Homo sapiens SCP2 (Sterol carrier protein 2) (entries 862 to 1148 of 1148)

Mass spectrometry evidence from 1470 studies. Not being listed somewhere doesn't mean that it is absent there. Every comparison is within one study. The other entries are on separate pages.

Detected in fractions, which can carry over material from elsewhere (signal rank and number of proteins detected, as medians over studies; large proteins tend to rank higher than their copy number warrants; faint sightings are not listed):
- MOLM-13 cells, mitochondria | rank 250 of 2100 (1 study)
- foreskin fibroblasts, cytoplasm | rank 440 of 5900 (1 study)
- liver, RIPA-soluble fraction | rank 290 of 2200 (1 study)
- skin, amyloid fibril extract | rank 270 of 1900 (1 study)
- U2OS cells, mitochondria-enriched membranes | rank 390 of 3900 (1 study)
- A549 cells, early endosomes (Homo sapiens with Influenza A virus) | rank 540 of 7400 (1 study)
- BJ fibroblasts, protein aggregates | rank 250 of 1500 (1 study)
- K562 cells, mitochondria insoluble fraction | rank 330 of 2700 (1 study)
- pancreatic cancer cell lines, cell surface | rank 380 of 3600 (1 study)
- iPSC-derived motor neurons, synaptosomes | rank 370 of 3300 (1 study)
- liver, mitochondria | rank 150 of 480 (1 study)
- MCF7 cells, membrane and organelle fraction | rank 280 of 1800 (1 study)
- HEK293 cells, mitochondria | rank 380 of 3100 (6 studies, 210 to 1900)
- N/TERT keratinocytes, cell surface | rank 370 of 2800 (1 study)
- HEK293T cells, mitochondria | rank 370 of 2800 (2 studies, 300 to 440)
- liver, S9 fraction | rank 220 of 850 (1 study)
- fibroblasts, nucleus | rank 610 of 6600 (1 study)
- BLaER1 cells, chromatin | rank 520 of 4800 (1 study)
- NCCIT cells, membranes | rank 450 of 3400 (1 study)
- HCT116 cells, membranes | rank 480 of 3800 (1 study)
- MIA PaCa-2 cells, soluble fraction | rank 350 of 2000 (1 study)
- HEK293 cells, soluble fraction | rank 520 of 4300 (1 study)
- fibroblasts, nucleus (Homo sapiens with Murine respirovirus) | rank 660 of 6600 (1 study)
- K562 cells, lysosomal insoluble fraction | rank 490 of 3600 (1 study)
- Huh7 cells, cytoplasm | rank 630 of 5700 (1 study)
- U2OS cells, mitochondrial membranes | rank 510 of 3600 (1 study)
- HEK293F cells, sucrose cushion pellet | rank 400 of 2000 (1 study)
- engineered vascular tissue, ECM-enriched extract (guanidine) | rank 830 of 7800 (1 study)
- kidney tubulointerstitium, cellular fraction | rank 420 of 2000 (1 study)
- HEK293F cells, cytoplasm | rank 720 of 5700 (1 study)
- 16HBE14o- cells, microvesicles | rank 590 of 3800 (1 study)
- hippocampus, RIPA buffer extract | rank 620 of 4200 (1 study)
- SK-BR-3 cells, membranes | rank 490 of 2500 (1 study)
- glomerulus, cellular fraction | rank 480 of 2300 (1 study)
- HEK293 cells, nucleoplasm | rank 640 of 4000 (1 study)
- LoVo cells, culture medium | rank 480 of 2100 (1 study)
- spinal cord, synaptoneurosomes | rank 780 of 5500 (1 study)
- RPMI 8226 cells, cell surface | rank 570 of 2900 (2 studies, 500 to 630)
- virions (Human betaherpesvirus 5 with Homo sapiens) | rank 460 of 1800 (1 study)
- frontal cortex, sarkosyl-insoluble fraction | rank 500 of 2100 (1 study)
- induced pluripotent stem cells, mitochondria-enriched membranes | rank 640 of 3300 (1 study)
- THP-1 cells, culture medium | rank 490 of 2000 (1 study)
- blood plasma, depleted of abundant proteins | rank 640 of 3100 (2 studies, 280 to 990)
- HBEC34-KT cells, culture medium | rank 820 of 5000 (1 study)
- bronchial epithelial cells, mucus | rank 730 of 4000 (1 study)
- kidney organoids, cellular fraction | rank 770 of 4100 (1 study)
- virions (Zaire ebolavirus with Homo sapiens) | rank 700 of 3300 (1 study)
- K562 cells, mitochondria | rank 680 of 3100 (1 study)
- iPSC-derived astrocytes, culture medium | rank 690 of 3100 (1 study)
- HT-29 cells, culture medium | rank 570 of 2200 (1 study)
- WI-26 fibroblasts, culture medium | rank 550 of 2000 (1 study)
- kidney organoids, extracellular matrix | rank 740 of 3500 (1 study)
- IMR-5 cells, plasma membrane | rank 840 of 4500 (1 study)
- retina, lysis buffer extract | rank 850 of 4400 (1 study)
- Caco-2 cells, membranes | rank 670 of 2600 (1 study)
- appendix, lysosome-enriched fraction | rank 620 of 2100 (1 study)
- PNT2 cells, membranes | rank 760 of 3000 (1 study)
- KG-1a cells, SMA-resistant membranes | rank 740 of 2700 (1 study)
- K562 cells, lysosomes | rank 880 of 3700 (1 study)
- hippocampus, lysis buffer extract | rank 960 of 4300 (1 study)
- cerebral cortex, synaptoneurosomes | rank 1100 of 5400 (1 study)
- BV-173 cells, cell surface | rank 740 of 2500 (1 study)
- KM12L4a cells, culture medium | rank 780 of 2700 (1 study)
- nasal epithelial cells, mucus | rank 940 of 4000 (1 study)
- A549 cells, late endosomes (Homo sapiens with Influenza A virus) | rank 1300 of 7200 (1 study)
- LAPC-4 cells, extracellular vesicles | rank 1200 of 5600 (1 study)
- pancreatic ductal adenocarcinoma cells, secretome | rank 870 of 3100 (1 study)
- KE-37 cells, centrosomes | rank 880 of 3000 (1 study)
- retina, RIPA buffer extract | rank 1100 of 4600 (1 study)
- K562 cells, NP-40-soluble fraction | rank 1300 of 5400 (1 study)
- naive pluripotent stem cells, chromatin | rank 1400 of 5600 (1 study)
- HEK293T cells, extracellular vesicles | rank 1200 of 4200 (1 study)
- IMR-90 cells, insoluble fraction | rank 1700 of 7300 (1 study)
- cerebral cortex, microvessels | rank 1600 of 6100 (1 study)

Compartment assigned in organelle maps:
- peroxisome | U2OS cells, Flp-In 293 cells, MRC-5 cells, fibroblasts, HEK293 cells, SGBS adipocytes, THP-1 cells, iPSC-CMs, CFBE41o- cells

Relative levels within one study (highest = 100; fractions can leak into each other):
- HCC70 cells 100, HCC1187 cells 66, SK-BR-3 cells 61, HCC1937 cells 46, down to LCC2 cells 35
- neural progenitor cells 100, cortical neurons 70, induced pluripotent stem cells 38
- hepatocytes 100, Kupffer cells 18, hepatic stellate cells 11, liver sinusoidal endothelial cells 3
- foreskin fibroblasts 100, induced pluripotent stem cells 41, embryoid bodies 40
- HT-29 cells 100, RKO cells 58, induced pluripotent stem cells 46
- foreskin fibroblasts 100, embryoid bodies 49, embryonic stem cells 39
- foreskin fibroblasts 100, embryoid bodies 50, embryonic stem cells 41
- ECRF24 cells 100, Caki-1 cells 79, ACHN cells 54, Caki-2 cells 52, down to A-498 cells 14
- HL-60 cells 100, SET-2 cells 82, ME-1 cells 72, SKM-1 cells 67, down to RS4;11 cells 32
- G-361 cells 100, RPMI-7951 cells 76, A375 cells 59, SK-MEL-1 cells 59, down to SH-4 cells 44
- CCRF-CEM cells 100, BE-13 cells 81, RPMI-8402 cells 73, P12-ICHIKAWA cells 72, down to COG-LL-394h cells 17
- TT cells 100, SU.86.86 cells 85, KYSE-270 cells 84, COR-L24 cells 36
- Hs 766T cells 100, PL45 cells 81, AsPC-1 cells 75, MIA PaCa-2 cells 35
- foreskin fibroblasts 100, 2102Ep cells 39, embryonic stem cells 31
- fractions of trophectoderm stem cells: nanovesicles 100, whole 46, extracellular vesicles 6
- adipocytes 100, stromal vascular fraction 53, white adipose tissue 42
- RPE1 cells 100, HEK293T cells 53, U2OS cells 49, HCT116 cells 46
- SNU-387 cells 100, PLC/PRF/5 cells 90, Hep3B cells 62, Huh7 cells 61, down to HLF cells 35
- LPS141 cells 100, Jurkat cells 76, A431 cells 73, MCF7 cells 60, down to K562 cells 23
- HPAC cells 100, Panc 10.05 cells 73, AsPC-1 cells 45, PANC-1 cells 42, down to MIA PaCa-2 cells 25
- SNU-387 cells 100, PLC/PRF/5 cells 91, PH5CH-LTm cells 69, PH5CM-LTb1 cells 64, down to HLF cells 35
- pancreatic stellate cells 100, PANC-1 and stellate cell co-culture 33, PANC-1 cells 22
- pancreatic stellate cells 100, PANC-1 and stellate cell co-culture 43, PANC-1 cells 29
- CaOV3 cells 100, KURAMOCHI cells 83, SK-OV-3 cells 64, JHOC-5 cells 51, down to IGROV1 cells 33
- fractions of neural stem cells: cytosol 100, whole 86, nucleus 24
- NOMO-1 cells 100, MOLM-16 cells 87, K562 cells 35
- terminal ileum 100, proximal colon 45, distal colon 41
- fractions of HEK293T cells: REEP5-positive ER membrane vesicles 100, microsomes 81, whole 22
- fractions of HEK293T cells: SEC61b-positive ER membrane vesicles 100, microsomes 70, whole 24
- fractions of MDA-MB-231 cells: motile vesicles 100, blebbisomes 35, large extracellular vesicles 12, small extracellular vesicles 3

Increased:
- 6 Gy irradiation (48 h) vs untreated, in PBRM1 knockout cells — human 1BR3-hTERT immortalized fibroblasts — 1.4x (n=2)
- vemurafenib (24 h) vs untreated — human A375 melanoma cells — 1.7x (n=3)
- RTCB knockout vs non-targeting control, both pre-treated with interferon alpha — human A549 lung adenocarcinoma cells pre-treated with interferon alpha — 1.5x (n=4)
- dexamethasone (1 µM, 48 h) vs untreated — human A549 lung adenocarcinoma cells — 1.5x (n=4)
- doxycycline-induced EWSR1-FLI1 knockdown vs untreated — human A673 Ewing sarcoma cells with doxycycline-inducible EWSR1-FLI1 shRNA — 1.5x (n=3)
- EBV infection (4 days) vs uninfected — primary B cells isolated from human peripheral blood and cultured — 1.4x (n=3)
- EBV infection (7 days) vs uninfected — primary B cells isolated from human peripheral blood and cultured — 1.5x (n=3)
- EBV infection (14 days) vs uninfected — primary B cells isolated from human peripheral blood and cultured — 1.5x (n=3)
- EBV infection (28 days) vs uninfected — primary B cells isolated from human peripheral blood and cultured — 1.5x (n=3)
- 24 h after induction vs uninduced, both DMSO vehicle — chromatin fraction of human BLaER1 cells — 1.7x (n=3)
- ARDS vs healthy control — sorted CD14++CD16- classical blood monocytes of adults — 2x (n=4)
- leukocyte adhesion deficiency vs healthy — purified blood neutrophil granulocytes from humans — 2.3x (n=3)
- triple-negative breast tumor vs matched adjacent non-tumor tissue — surgically resected breast tissue from patients with triple-negative breast cancer — 1.8x (n=9)
- day 25 vs day 0 of differentiation — human cerebral organoids derived from stem cells — 1.7x (n=4)
- day 43 vs day 0 of differentiation — human cerebral organoids derived from stem cells — 1.3x (n=4)
- 48 h after BCR stimulation vs before stimulation — primary chronic lymphocytic leukemia B cells from peripheral blood of patients, cultured ex vivo — 1.5x (n=6)
- 96 h after BCR stimulation vs before stimulation — primary chronic lymphocytic leukemia B cells from peripheral blood of patients, cultured ex vivo — 2.1x (n=6)
- differentiated cells vs stem cells — differentiated epithelial cells of human colon organoids grown in vitro vs stem cells of human colon organoids grown in vitro — 1.8x (n=3)
- cortical organoids (IDMA medium) vs undifferentiated iPSCs — 10-week cortical organoids differentiated from human induced pluripotent stem cells vs human induced pluripotent stem cells (UCLiOO017-A-1 line) — 2.5x (n=3)
- cortical organoids (BrainPhys medium) vs undifferentiated iPSCs — 10-week cortical organoids differentiated from human induced pluripotent stem cells vs human induced pluripotent stem cells (UCLiOO017-A-1 line) — 2.3x (n=3)
- STM METTL3 inhibitor vs DMSO — cultured human cells — 1.4x (n=4)
- 60 days of differentiation vs undifferentiated stem cells — human neocortex-derived neuroepithelial stem cell cultures — 1.9x (n=3)
- 90 days of differentiation vs undifferentiated stem cells — human neocortex-derived neuroepithelial stem cell cultures — 1.6x (n=3)
- 120 days of differentiation vs undifferentiated stem cells — human neocortex-derived neuroepithelial stem cell cultures — 2.2x (n=2)
- rosiglitazone vs solvent control — adipocytes differentiated in culture from stromal vascular fraction cells of human subcutaneous adipose tissue — 2.2x (n=7)
- doxycycline-induced EWSR1-FLI1 knockdown vs untreated — human EW-7 Ewing sarcoma cells with doxycycline-inducible EWSR1-FLI1 shRNA — 1.9x (n=3)
- neoplastic parenchyma vs histologically healthy acinar parenchyma — microdissected parenchymal regions of pancreas from pancreatic ductal adenocarcinoma patients — 1.7x (n=9)
- MRPS31 knockout vs wild type — human HEK293 cells — 2x (n=4)
- day 12 of hepatogenic differentiation vs day 0 undifferentiated — human induced pluripotent stem cells undergoing hepatogenic differentiation — 2.4x (n=4)
- day 12 of HC3X differentiation vs day 0 undifferentiated — human induced pluripotent stem cells undergoing hepatogenic differentiation — 3.6x (n=4)
- day 20 of HC3X differentiation vs day 0 undifferentiated — human induced pluripotent stem cells undergoing hepatogenic differentiation — 4x (n=4)
- vaccinia virus infection (18 h) vs mock — human HFFF-TERT fibroblasts, cell-surface glycoprotein enrichment — 1.8x (n=2)
- Torin2 (24 h) vs DMSO — human HMC3 microglial cells — 1.6x (n=3)
- ionizing radiation-induced senescence vs proliferating cells — human hTERT RPE-1 retinal pigment epithelial cells — 1.7x (n=4)
- replicative senescent vs proliferative — NP-40-insoluble fraction of human IMR90 lung fibroblasts — 1.6x (n=4)
- replicative senescent vs proliferative, both ATP-supplemented — NP-40-soluble fraction of human IMR90 lung fibroblasts — 1.5x (n=4)
- Inflachromene (5 days) vs untreated — proliferative early-passage human IMR90 lung fibroblasts — 1.7x (n=3)
- induced hepatocytes vs iPSCs, both control — induced hepatocytes differentiated from human iPSCs in culture vs human induced pluripotent stem cells — 3.7x (n=5)
- ATG12 knockout vs wild type — day-12 induced neurons derived from human H9 embryonic stem cells — 1.4x (n=3)
- ATG12 knockout vs wild type — human H9 embryonic stem cell-derived induced neurons at day 20 of differentiation — 1.4x (n=4)
- aneurysm tissue without thrombus vs control aorta — infrarenal abdominal aorta tissue from human adults — 1.7x (n=5)
- day 60 vs day 5 of maturation, cTnC D65A mutant — human iPSC-derived cardiomyocytes — 2x (n=3)
- iPSC-derived endothelial cells (day 21) vs undifferentiated iPSCs — human iPSC-derived endothelial cells vs human induced pluripotent stem cells — 1.8x (n=3)
- day 17 of differentiation vs day 0 — human induced pluripotent stem cells differentiated into keratinocytes in culture — 2x (n=5)
- day 3 vs day 0 of doxycycline-induced NGN3 differentiation — human NGN3-inducible iPSC-derived neurons (NGN3m line) differentiated in culture — 1.7x (n=3)
- day 5 vs day 0 of doxycycline-induced NGN3 differentiation — human NGN3-inducible iPSC-derived neurons (NGN3m line) differentiated in culture — 2x (n=3)
- day 7 of differentiation vs day 0 iPSCs — human Ff-I01 iPSCs differentiated into hepatocyte-like cells in 2D culture — 1.6x (n=3)
- day 11 of differentiation vs day 0 iPSCs — human Ff-I01 iPSCs differentiated into hepatocyte-like cells in 2D culture — 1.9x (n=3)
- day 13 of differentiation vs day 0 iPSCs — human Ff-I01 iPSCs differentiated into hepatocyte-like cells in 2D culture — 3.5x (n=3)
- day 17 of differentiation vs day 0 iPSCs — human Ff-I01 iPSCs differentiated into hepatocyte-like cells in 2D culture — 9.5x (n=2)
- day 21 of differentiation vs day 0 iPSCs — human Ff-I01 iPSCs differentiated into hepatocyte-like cells in 2D culture — 9x (n=3)
- basal-out suspension culture vs Matrigel culture, both in differentiation medium for 6 days — human jejunal enteroids derived from adult stem cells — 1.6x (n=4)
- apical-out suspension culture vs Matrigel culture, both in differentiation medium for 6 days — human jejunal enteroids derived from adult stem cells — 2.7x (n=4)
- ATP6V1E1 knockdown vs non-targeting control — lysosomes isolated by Lyso-IP from human K562 CRISPRi cells (total lysosomal extract) — 1.4x (n=3)
- LIN28A overexpression vs empty vector — human K562 cells stably transduced with a lentiviral vector — 1.4x (n=3)
- differentiation day 3 (72 h) vs proliferating myoblasts (day -1) — immortalized human KM155C25 skeletal muscle satellite cells — 1.3x (n=3)
- differentiation day 4 (96 h) vs proliferating myoblasts (day -1) — immortalized human KM155C25 skeletal muscle satellite cells — 1.5x (n=3)
- LNCaP prostate cancer cells vs benign RWPE-1 cells, both in MEM — human LNCaP prostate cancer cells vs human RWPE-1 benign prostate epithelial cells — 2x (n=3)
- CL1-5 cell line vs CL1-0 cell line — membrane proteins from human lung adenocarcinoma cell lines — 1.7x (n=3)
- M2 macrophages vs monocytes — monocyte-derived myeloid cells from healthy human blood donors vs monocytes from healthy human blood donors — 1.7x (n=3)
- long-term estrogen deprivation vs parental regular medium — human MCF7 breast cancer cells — 1.6x (n=3)
- palbociclib (7 days) vs DMSO, in serum-containing medium — human MDA-MB-231 breast cancer cells — 2.3x (n=2)
- palbociclib (7 days) vs DMSO, serum-free medium for the last 24 h — human MDA-MB-231 breast cancer cells — 2.2x (n=3)
- palbociclib (7 days) vs DMSO — serum-free culture medium of human MDA-MB-231 breast cancer cells — 1.6x (n=3)
- MDA-MB-231 triple-negative breast cancer cells vs non-tumorigenic MCF-10A cells — human MDA-MB-231 breast cancer cells vs human MCF-10A breast epithelial cells — 1.5x (n=9)
- radioresistant vs parental (radiosensitive) — human MDA-MB-231 triple-negative breast cancer cells — 2.4x (n=3)
- baicalein vs control, both stimulated with TGF-β1 — human MRC-5 lung fibroblast cells — 2x (n=3)
- ALKAL2 with lorlatinib vs ALKAL2 alone, 24 h — human NB1 neuroblastoma cells — 1.4x (n=2)
- neural progenitor cells vs pluripotent stem cells — neural progenitor cells differentiated from human induced pluripotent stem cells vs human induced pluripotent stem cells — 2.6x (n=6)
- day 21 neural stem cells vs day 0 iPSCs — 3D neural stem cell spheroids derived from human SBAD2 iPSCs by neural induction vs human SBAD2 induced pluripotent stem cells — 1.6x (n=5)
- pancreatic ductal adenocarcinoma vs normal — formalin-fixed paraffin-embedded pancreas tissue from people — 1.5x (n=9)
- day 59 duct-like organoids vs day 13 pancreatic progenitors — pancreatic cells differentiated in vitro from human embryonic stem cell line HUES8 — 2x (n=3)
- 500 nM brequinar (7 days) vs DMSO — human PaTu-8902 pancreatic cancer cells — 1.4x (n=3)
- 5 uM brequinar (24 h) vs DMSO — human PaTu-8988T pancreatic cancer cells — 1.5x (n=3)
- day 3 vs day 0 of neuronal induction, 2D culture — human ReNcell neural stem cells differentiated into neurons — 1.4x (n=2)
- day 8 vs day 0 of neuronal induction, 2D culture — human ReNcell neural stem cells differentiated into neurons — 2.1x (n=2)
- day 18 vs day 0 of neuronal induction, 2D culture — human ReNcell neural stem cells differentiated into neurons — 2.1x (n=2)
- palbociclib 6 days vs 2 days — human RPE1 cells arrested in G1 with palbociclib — 1.3x (n=3)
- rosiglitazone vs DMSO (8 days) — in vitro differentiated human SGBS adipocytes — 1.8x (n=3)
- 10 µM TBBPS vs DMSO (8 days) — in vitro differentiated human SGBS adipocytes — 1.8x (n=4)
- 10 µM TCBPS vs DMSO (8 days) — in vitro differentiated human SGBS adipocytes — 1.5x (n=4)
- FT671 vs DMSO, undifferentiated — human SH-SY5Y neuroblastoma cells — 1.7x (n=3)
- differentiation for 10 days vs undifferentiated, wild type — human SH-SY5Y neuroblastoma cells — 1.7x (n=3)
- FB23-2 (8 µM, 24 h) vs DMSO — patient-derived SU-DIPGXIII diffuse midline glioma cells — 2.6x (n=3)
- MVA infection (12 h) vs mock-infected (12 h) — PMA-differentiated human THP-1 macrophages — 1.4x (n=2)
- MVA infection with cytosine arabinoside (12 h) vs mock-infected (12 h) — PMA-differentiated human THP-1 macrophages — 1.4x (n=2)
- PMA-differentiated M0 macrophages vs undifferentiated THP-1 monocytes — PMA-differentiated human THP-1 macrophages vs human THP-1 cells — 3x (n=3)
- temozolomide for 6 days vs untreated — human U251 glioblastoma cells under continuous temozolomide treatment — 1.6x (n=5)

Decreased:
- ulcerative colitis affected area vs control — ascending colon biopsies from pediatric patients — 1.6x (n=30)
- alpha variant SARS-CoV-2 (7 days) vs not infected — human Calu-3 lung adenocarcinoma cells — 1.3x (n=3)
- orthochromatic stage vs polychromatophilic stage — FACS-sorted erythroid cells from in vitro differentiation of human CD34+ hematopoietic stem and progenitor cells — 1.7x (n=4)
- active eosinophilic esophagitis vs controls without active disease — esophageal biopsies from people — 1.6x (n=15)
- formalin fixation vs fresh-frozen, 120 min heat incubation — human HEK293 cells — 1.9x (n=4)
- MG132 vs DMSO in complete medium — human HEK293T cells — 2.3x (n=4)
- MG132 vs DMSO in cysteine-free medium — human HEK293T cells — 2.1x (n=4)
- middle-dose deoxynivalenol vs DMSO vehicle — differentiated human HepaRG hepatocyte-like cells — 1.6x (n=4)
- high-dose deoxynivalenol vs DMSO vehicle — differentiated human HepaRG hepatocyte-like cells — 2.2x (n=4)
- HNF4A DNA-binding domain deletion vs wild type, at day 9 — hepatic progenitor cells (day 9 of differentiation) derived from human embryonic stem cells — 2.8x (n=4)
- HNF4A DNA-binding domain deletion vs wild type, at day 16 — immature hepatocytes (day 16 of differentiation) derived from human embryonic stem cells — 2.8x (n=4)
- day 7 vs day 0 of differentiation — human imBMEP-A immortalized bone marrow erythroid progenitor cells — 2.5x (n=8)
- 9 days of differentiation vs undifferentiated iPSCs — human iPSC-derived NGN2-induced glial-free excitatory neurons (igNeurons) differentiated from iPSCs — 2.8x (n=3)
- iPSC 201B7 vs parental dermal fibroblasts — human induced pluripotent stem cells 201B7 vs human dermal fibroblasts HDF1388 in culture — 3.4x (n=3)
- Crohn's disease vs healthy control — intestinal biopsies (ileum or colon) from newly diagnosed, treatment-naive patients and healthy controls — 1.8x (n=67)
- chronic BRAF-inhibitor resistant vs parental, both DMSO-treated — human K029A melanoma cells — 1.7x (n=3)
- chromophobe renal cell carcinoma tumour vs adjacent healthy kidney tissue — adjacent non-tumour kidney tissue from patients with chromophobe renal cell carcinoma — 3.2x (n=10)
- day 34 vs day 22 of differentiation — kidney organoids differentiated from human induced pluripotent stem cells — 2x (n=3)
- hepatocellular carcinoma tumor vs adjacent non-tumor tissue — liver tissue from patients with hepatocellular carcinoma — 3.1x (n=124)
- hepatocellular carcinoma tumor vs matched adjacent non-tumor tissue — liver tissue of hepatocellular carcinoma patients — 3.6x (n=8)
- lymphocyte-rich hepatocellular carcinoma vs adjacent normal tissue — formalin-fixed paraffin-embedded liver tissue from patients with hepatocellular carcinoma — 2.2x (n=13)
- severe alcohol-related hepatitis vs healthy liver — RIPA-soluble protein fraction of human liver tissue — 2.8x (n=11)
- severe alcohol-related hepatitis vs alcohol-related cirrhosis — RIPA-soluble protein fraction of human liver tissue — 1.9x (n=12)
- severe alcohol-related hepatitis vs healthy liver — RIPA-insoluble protein fraction of human liver tissue — 1.8x (n=11)
- idiopathic pulmonary fibrosis vs control — lung tissue biopsies from adult patients — 1.5x (n=11)
- idiopathic pulmonary fibrosis vs non-ILD control — soluble protein fraction of human lung tissue — 2.8x (n=5)
- large cell neuroendocrine carcinoma vs adenocarcinoma — early-stage non-small cell lung cancer tumours — 1.3x (n=10)
- co-culture with neural progenitor cells vs spheroids alone — human MCF-7 breast cancer cells FACS-sorted from 3D spheroids — 1.4x (n=4)
- formalin-fixed paraffin-embedded vs fresh frozen preservation — WHO grade I meningioma tumour tissue from patients — 1.7x (n=8)
- USP18 knockdown vs control siRNA, both in differentiation medium — immortalized human skeletal muscle cells (7304.1 line) in differentiation medium — 1.8x (n=3)
- differentiated vs undifferentiated, wild type — human SH-SY5Y neuroblastoma cells — 1.5x (n=3)
- periprosthetic joint infection vs non-infectious arthroplasty failure — sonicate fluid from arthroplasty components removed at revision surgery from people — 1.7x (n=24)
- primary ciliary dyskinesia vs cystic fibrosis before therapy — sputum of adults and adolescents — 2x (n=29)
- ELX/TEZ/IVA treatment vs baseline before treatment — sputum of people with cystic fibrosis — 1.7x (n=23)
- TNF plus cycloheximide (24 h) vs before treatment — culture supernatant of human THP-1 cells — 3.4x (n=4)
- M1 polarisation (IFN-γ and LPS) vs unpolarised M0 — serum-free conditioned medium from PMA-differentiated human THP-1 macrophages — 1.5x (n=3)

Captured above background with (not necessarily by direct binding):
- calnexin-HA pull-down vs untagged-cell pull-down, mock-infected — anti-HA pull-downs of ER-enriched post-mitochondrial fractions from human A549 cells — 5.1x (n=6)
- TMEM192-HA Lyso-IP of wild type cells vs cells without HA tag — anti-HA Lyso-IP from human ARPE19 cells — 2.8x (n=4)
- PHB2-BirA*-Flag pull-down vs BirA*-Flag alone — streptavidin pull-downs from human cultured cells expressing BirA*-Flag fusions — 4.7x (n=3)
- FLAG-ACAD11 pull-down vs empty vector control pull-down — anti-FLAG pull-downs from human HEK293 cells — 4.8x (n=5)
- 10 µM P4:30 probe vs DMSO without probe — streptavidin pull-downs of probe-labeled proteins from HEK293 cell lysate — 2.4x (n=4, technical repeats)
- AMP-Rlig1 pull-down vs bead control, menadione-treated cells — pull-downs with recombinant AMP-Rlig1 from lysates of human HEK293 Rlig1-knockout cells vs pull-downs with beads alone from lysates of human HEK293 Rlig1-knockout cells — 6.9x (n=3)
- anti-SSBP1 antibody vs control IgG — antibody-guided proximity-labeling pull-downs from human HEK293T cells — quantified only in SSBP1 antibody (n=3)
- anti-TOMM20 antibody vs control IgG — antibody-guided proximity-labeling pull-downs from human HEK293T cells — 7.6x (n=3)
- CEP63 pull-down vs no-antibody control, DMSO-treated — centrosome-bait immunoprecipitates from iPSC-derived human neural stem cells (day 15) — quantified only in CEP63 DMSO (n=4)
- pac-17-HDHA probe with UV vs without UV — primary human M2 macrophages differentiated from monocytes with M-CSF, probe pull-downs — 5.7x (n=3)
- TRIM24 pull-down vs IgG — RIME pull-downs from human MCF-7 cells — 6.8x (n=4)

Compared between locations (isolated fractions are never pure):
- embryonal carcinoma cells vs foreskin fibroblasts — Homo sapiens — 2.2x lower (n=3)
- late vs early endosomes, infected without amphotericin B — Homo sapiens A549 cells — 2.7x lower (n=3)
- primary adipocytes vs stromal vascular fraction — Homo sapiens — 1.8x higher (n=7)
- density fraction 7 (mitochondria-enriched EVs) vs fraction 4 (endo-lysosomal-enriched EVs) — extracellular vesicles isolated by density gradient from postmortem brain tissue of individuals with Alzheimer's disease — 4.1x higher (n=8)
- density fraction 8 vs fraction 1 — extracellular vesicles isolated by density gradient from postmortem brain tissue of individuals with Alzheimer's disease — 2.6x higher (n=5)
- CAF secretome vs colorectal cancer cell secretome — Homo sapiens culture medium — 1.4x higher (n=9)
- membrane/organelle fraction vs cytosol, resting cells — Homo sapiens CD4+ T cells — 5.3x higher (n=3)
- nucleus vs cytoplasm in mock-infected cells — Homo sapiens cultured cells — 13x lower (n=4)
- embryonic stem cells vs foreskin fibroblasts — Homo sapiens — 2.9x lower (n=3)
- fibroblasts vs embryonic stem cells — Homo sapiens — 3.3x higher (n=3)
- fibroblasts vs iPSCs — Homo sapiens — 2.5x higher (n=3)
- foreskin fibroblasts vs H9 embryonic stem cells — Homo sapiens — 2.5x higher (n=3)
- foreskin fibroblasts vs HS980 embryonic stem cells — Homo sapiens — 2.1x higher (n=3)
- nuclear vs cytoplasmic fraction, mock-infected — Homo sapiens foreskin fibroblasts — 5.2x lower (n=3)
- plasma membrane vs crude membrane in HBMEC/ciB cells — Homo sapiens HBMEC/ciB cells — 1.5x lower (n=3)
- microsomes vs cell lysate — human HEK293T cells expressing cleavable epitope-tagged REEP5 — 3.2x higher (n=3)
- microsomes vs cell lysate — human HEK293T cells expressing cleavable epitope-tagged SEC61b — 2.6x higher (n=3)
- hepatic stellate cells vs hepatocytes — Homo sapiens — 6.7x lower (n=3)
- HT-29 cells vs iPSCs — Homo sapiens — 2.2x higher (n=3)
- Huh-7 Lunet hepatoma cells vs HEK293 cells — Homo sapiens — 4.2x higher (n=4)
- HUVECs vs iPSCs — Homo sapiens — 1.8x higher (n=3)
- neurites vs somata, wild-type ZNF804A — Homo sapiens iPSC-derived cortical neurons — 1.8x lower (n=5)
- KURAMOCHI vs OVSAHO cells — Homo sapiens — 2.1x higher (n=6)
- KURAMOCHI vs NIHOVCAR3 cells — Homo sapiens — 1.8x higher (n=6)
- CD44-negative GLAST-negative oligodendrocyte-like cells vs CD44-positive GLAST-positive astrocyte-like cells — sorted cells of the IDH1-mutant astrocytoma-derived line LGG275 after growth factor withdrawal — 1.9x lower (n=3)
- liver sinusoidal endothelial cells vs hepatocytes — Homo sapiens — 32x lower (n=3)
- low-density vs normal-density neutrophils, both after surgery — Homo sapiens — 3x higher (n=4)
- MCF-7 vs HEK293 cells — Homo sapiens — 1.5x higher (n=3)
- MoVes vs small EVs — extracellular vesicles from human MDA-MB-231 breast cancer cells — 36x higher (n=3)
- monocytes vs CD8+ T cells — Homo sapiens — 5.5x higher (n=4)
- nucleus vs whole cell input — human neural stem cells — 3.6x lower (n=4)
- nucleus vs cytosol — human neural stem cells — 4.1x lower (n=4)
- hSYN1::dTomato+ neurons vs SOX2::EGFP+ progenitors at day 40 — Homo sapiens — 1.4x lower (n=3)
- hSYN1::dTomato+ neurons vs SOX2::EGFP+ progenitors at day 60 — Homo sapiens — 1.4x lower (n=3)
- hSYN1::dTomato+ neurons vs SOX2::EGFP+ progenitors at day 120 — Homo sapiens — 1.6x lower (n=3)
- ductal organoids vs exocrine tissue — Homo sapiens — 2.9x higher (n=2)
- islets vs exocrine tissue, non-pregnant — Homo sapiens — 1.5x higher (n=6)
- stroma vs tumor epithelium — Homo sapiens — 2.8x lower (n=15)
- PC3 vs 22RV1 cells, both vehicle controls in full medium — Homo sapiens — 2.6x lower (n=2)
- skull vs vertebra — Homo sapiens — 1.7x lower (n=15)
- subacromial bursa vs supraspinatus tendon — Homo sapiens — 1.5x higher (n=7)
- extruded nanovesicles vs whole cell lysate — Homo sapiens trophectoderm stem cells — 1.8x higher (n=5)
- extracellular vesicles vs whole cell lysate — Homo sapiens trophectoderm stem cells — 7.8x lower (n=6)

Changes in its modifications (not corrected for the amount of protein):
- K132 acetylation (P22307): HDAC3 knockout with catalytically inactive HDAC3 vs wild type — human HAP1 cells — 2x lower (n=3)
- K132 acetylation (P22307): KANSL2 knockout vs wild type — human JJN3 multiple myeloma cells — 1.4x lower (n=4)
- K341 acetylation (P22307): HDAC3 knockout with catalytically inactive HDAC3 vs wild type — human HAP1 cells — 1.6x lower (n=3)
- S4 phosphorylation (P22307): 10% serum (10 min) vs untreated — human ML-1 cells — 1.6x lower (n=4)